## CXXC1 CXXC-type zinc finger protein 1 in Homo sapiens [Q9P0U4] (entries 1 to 153 of 306)

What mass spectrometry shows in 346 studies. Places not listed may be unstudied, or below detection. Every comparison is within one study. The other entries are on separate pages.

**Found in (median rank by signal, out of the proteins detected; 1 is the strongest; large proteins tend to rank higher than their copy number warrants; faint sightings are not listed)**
- OCI-Ly1 cells [#1700 of 7900 (1 study)]
- OV81.2 cells [#1900 of 7200 (1 study)]
- PEO1 cells [#1800 of 6300 (1 study)]
- OV231 cells [#2100 of 7200 (1 study)]
- JJN-3 cells [#2400 of 8400 (1 study)]
- trophectoderm-like cells [#2500 of 8600 (1 study)]
- naive T cells [#2000 of 5400 (1 study)]
- KBM-7 cells [#2400 of 7500 (1 study)]
- T cells [#1900 of 4900 (2 studies, 390 to 3400)]
- Merkel cell carcinoma xenograft tumor (Homo sapiens with Mus musculus) [#2800 of 11000 (1 study)]
- TEX cells [#2300 of 6800 (1 study)]
- HL-60 cells [#2100 of 5500 (4 studies, 1600 to 2400)]
- MD55A3 cells [#2500 of 7700 (1 study)]
- medulloblastoma tumor [#2700 of 8300 (1 study)]
- embryoid bodies [#2600 of 7200 (1 study)]
- NB4 cells [#2300 of 6000 (1 study)]
- OCI-AML3 cells [#2200 of 5200 (2 studies, 2000 to 2500)]
- memory T cells [#2300 of 5500 (1 study)]
- T-ALL cells [#2700 of 7500 (1 study)]
- iPSC-derived cardiac cells [#2700 of 6800 (1 study)]
- OCI-AML2 cells [#2300 of 5200 (2 studies, 2000 to 2700)]
- 2-cell embryo [#2500 of 6100 (1 study)]
- iPSC-derived neuronal cells [#2900 of 7600 (1 study)]
- skin [#2400 of 5400 (1 study)]
- ML-2 cells [#2500 of 5800 (1 study)]
- iPSC-derived neural cells [#3000 of 8300 (1 study)]
- cancer cell lines [#2800 of 7300 (1 study)]
- medulloblastoma [#2900 of 7700 (2 studies, 2600 to 3200)]
- OVCAR-3 cells [#3200 of 8700 (2 studies, 1800 to 4600)]
- neural stem cells [#3200 of 8400 (2 studies, 1600 to 4700)]
- CD34+ hematopoietic stem/progenitor cells [#2900 of 7000 (1 study)]
- Flp-In T-REx 293 cells [#3200 of 8300 (1 study)]
- ME-1 cells [#2700 of 5800 (1 study)]
- NCI-H929 cells [#3200 of 8500 (1 study)]
- U-937 cells [#2700 of 5800 (3 studies, 2200 to 4100)]
- PLB-985 cells [#2800 of 5900 (1 study)]
- K029A cells [#2900 of 6600 (1 study)]
- NALM-6 cells [#3300 of 8100 (1 study)]
- MOLT-4 cells [#2600 of 5000 (1 study)]
- UT-7 cells [#2800 of 5900 (1 study)]
- iPSC-derived cardiomyocytes [#3400 of 8600 (2 studies, 3300 to 3400)]
- RS4;11 cells [#2800 of 5800 (1 study)]
- neurons [#2800 of 5800 (1 study)]
- 1321N1 cells [#3800 of 11000 (1 study)]
- Mono-Mac-6 cells [#2900 of 6000 (1 study)]
- double-positive cells [#2800 of 5800 (1 study)]
- EOL-1 cells [#2800 of 5900 (1 study)]
- CD4+CCR6+ T cells [#2600 of 5000 (1 study)]
- H460 cells [#3000 of 6500 (1 study)]
- T2 cells [#2600 of 4700 (1 study)]
- VL-17A cells [#3000 of 6100 (1 study)]
- KG-1a cells [#2900 of 6000 (1 study)]
- skin tumor [#3100 of 6500 (1 study)]
- MV4-11 cells [#3100 of 6700 (4 studies, 2000 to 4900)]
- RC-K8 cells [#3400 of 7800 (1 study)]
- LM3 cells [#2800 of 5300 (1 study)]
- D283 Med cells [#3700 of 9600 (1 study)]
- SD-1 cells [#2900 of 5700 (1 study)]
- MOLM-13 cells [#3000 of 5800 (3 studies, 1600 to 4800)]
- SIG-M5 cells [#3000 of 5800 (1 study)]
- OCI-AML5 cells [#3000 of 5900 (1 study)]
- KG-1 cells [#3000 of 6000 (1 study)]
- SET-2 cells [#3000 of 5900 (1 study)]
- SKM-1 cells [#3000 of 6000 (1 study)]
- melanoma [#3400 of 7400 (2 studies, 2500 to 4300)]
- HT-1080 cells [#3700 of 8500 (2 studies, 3500 to 3800)]
- PL-21 cells [#3000 of 5700 (1 study)]
- Kasumi-1 cells [#3100 of 5900 (1 study)]
- HEL92.1.7 cells [#3100 of 5800 (1 study)]
- mobilized peripheral blood CD34+ cells [#3700 of 8300 (1 study)]
- MAST109 cells [#3800 of 8700 (1 study)]
- Jurkat cells [#3600 of 7500 (7 studies, 2500 to 5200)]
- fibroblasts (Homo sapiens with Murine respirovirus) [#3500 of 7300 (1 study)]
- LX-2 cells [#3500 of 7300 (2 studies, 2600 to 4500)]
- breast tumor [#3100 of 5700 (2 studies, 1900 to 4300)]
- MM6 cells [#3200 of 5900 (1 study)]
- giant cell tumor of bone cells [#3500 of 7000 (1 study)]
- SEM cells [#3800 of 8100 (1 study)]
- fibroblasts [#3600 of 7300 (1 study)]
- SK-N-BE(2) cells (Homo sapiens with Human alphaherpesvirus 3) [#3100 of 5600 (1 study)]
- induced neurons [#3700 of 7600 (3 studies, 2100 to 4400)]
- low-grade serous ovarian carcinoma cell lines [#3100 of 5500 (1 study)]
- transplanted colon organoids [#2900 of 4700 (1 study)]
- THP-1 cells [#3300 of 6100 (10 studies, middle half 2600 to 3900)]
- KCNR cells [#4000 of 8700 (1 study)]
- ARPE-19 cells [#3900 of 8300 (1 study)]
- N/TERT-1 keratinocytes [#3600 of 6900 (1 study)]
- vertebra bone marrow [#3200 of 5400 (1 study)]
- AML cells [#3300 of 6000 (1 study)]
- SK-N-BE(2) cells [#3500 of 6600 (2 studies, 2900 to 4100)]
- embryonic stem cells [#3900 of 8100 (4 studies, 3600 to 4100)]
- SK-MEL-28 cells [#4500 of 11000 (1 study)]
- pancreatic cancer cells [#3700 of 7000 (2 studies, 3100 to 4200)]
- A549 cells (Homo sapiens with Influenza A virus) [#4100 of 8800 (2 studies, 3000 to 5200)]
- TIG-3 cells [#3600 of 6700 (1 study)]
- PANC-1 cells [#3900 of 7800 (1 study)]
- Mast97 cells [#4100 of 8700 (1 study)]
- cervical squamous cell carcinoma cells [#3500 of 6300 (1 study)]
- LP-1 cells [#4000 of 8100 (1 study)]
- peripheral blood mononuclear cells [#3500 of 6100 (4 studies, 3300 to 3900)]
- HepG2 cells [#4000 of 7800 (11 studies, middle half 3600 to 4300)]
- HEK293 cells [#3800 of 7200 (25 studies, middle half 3500 to 4400)]
- MCF-7 cells [#3800 of 7300 (12 studies, middle half 3300 to 4200)]
- Huh7 cells (Homo sapiens with SARS coronavirus) [#3600 of 6500 (1 study)]
- osteosarcoma cells [#3800 of 7100 (1 study)]
- OPM-2 cells [#4000 of 8100 (1 study)]
- leukemic stem/progenitor cells [#4000 of 7800 (1 study)]
- HCT116 cells [#4200 of 8300 (7 studies, 3600 to 5300)]
- MIA PaCa-2 cells [#3800 of 6800 (5 studies, 3400 to 5400)]
- A375 cells [#3900 of 7400 (6 studies, 3400 to 5400)]
- SH-SY5Y cells [#4200 of 8400 (9 studies, middle half 3900 to 4500)]
- induced pluripotent stem cells [#4100 of 7800 (10 studies, middle half 3500 to 4800)]
- neural progenitor cells [#3900 of 7300 (3 studies, 2800 to 4700)]
- Ramos cells [#3800 of 6700 (2 studies, 3200 to 4300)]
- CD4+ T cells [#4000 of 7700 (2 studies, 3600 to 4500)]
- peripheral blood leukemia cells [#3500 of 5800 (1 study)]
- K562 cells [#3900 of 7200 (12 studies, middle half 2900 to 4400)]
- SNU-423 cells [#3800 of 6600 (1 study)]
- iPSC-derived neurons [#4200 of 8100 (3 studies, 3500 to 5700)]
- MDA-MB-468 cells [#4800 of 11000 (1 study)]
- HAP1 cells [#3900 of 7200 (8 studies, middle half 3500 to 4600)]
- telencephalic organoids [#3600 of 5900 (1 study)]
- PSN1 cells [#4400 of 8900 (1 study)]
- A-498 cells [#4000 of 7400 (1 study)]
- NT2-D1 cells [#3300 of 5000 (1 study)]
- RKO cells [#4000 of 7200 (2 studies, 3800 to 4200)]
- LS180 cells [#4900 of 11000 (1 study)]
- MEL202 R625G-DEG cells [#4200 of 7900 (1 study)]
- HEK293T cells [#4000 of 7300 (17 studies, middle half 3800 to 4600)]
- MM.1S cells [#4000 of 6900 (4 studies, 2900 to 4300)]
- PNT1A cells [#3500 of 5300 (1 study)]
- SUM159PT cells [#4000 of 6800 (2 studies, 3000 to 4900)]
- SCaBER cells [#3500 of 5400 (1 study)]
- HaCaT cells [#4400 of 8400 (3 studies, 4200 to 5400)]
- Ewing sarcoma xenograft tumors (Homo sapiens with Mus musculus) [#3600 of 5600 (1 study)]
- mesenchymal stem cells [#4100 of 7200 (2 studies, 3500 to 4600)]
- MDA-MB-231 cells [#4100 of 7300 (8 studies, middle half 3100 to 4700)]
- HEK293 Flp-In cells [#4400 of 8400 (1 study)]
- mammary xenograft tumor (Homo sapiens with Mus musculus) [#4400 of 8100 (1 study)]
- Caco-2 cells (Homo sapiens with Severe acute respiratory syndrome coronavirus 2) [#3400 of 4900 (1 study)]
- lymphoma cell lines [#4700 of 9100 (1 study)]
- U2OS cells [#4400 of 8000 (5 studies, 3100 to 5800)]
- T24 cells [#4300 of 7700 (2 studies, 3100 to 5600)]
- EA.hy926 cells [#4400 of 7900 (2 studies, 4200 to 4500)]
- AML blasts [#3800 of 5800 (2 studies, 3300 to 4300)]
- 22Rv1 cells [#3600 of 5200 (1 study)]
- SW480 cells [#4000 of 6500 (2 studies, 3000 to 5100)]
- Hep3B2.1-7 cells [#4100 of 6600 (1 study)]
- lentoid bodies [#4700 of 8700 (1 study)]
- NCI-H660 cells [#4900 of 9500 (1 study)]
- differentiated neural progenitor cells [#3900 of 5900 (1 study)]
- LM2 cells [#4200 of 7100 (1 study)]
- pericytes (Homo sapiens with Severe acute respiratory syndrome coronavirus 2) [#4100 of 6500 (1 study)]